Title: Nodulin-related protein 1 (LOC100804187) in Glycine max [I1NDJ4]

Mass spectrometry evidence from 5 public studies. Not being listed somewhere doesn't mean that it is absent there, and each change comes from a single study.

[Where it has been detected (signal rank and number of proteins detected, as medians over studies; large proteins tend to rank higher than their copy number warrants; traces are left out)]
* seed | no. 310 of 3500 (1 study)
* leaf | no. 450 of 4500 (2 studies, 330 to 580)
* radicle | no. 1500 of 3100 (1 study)
* alternative protein food | no. 2000 of 4300 (1 study)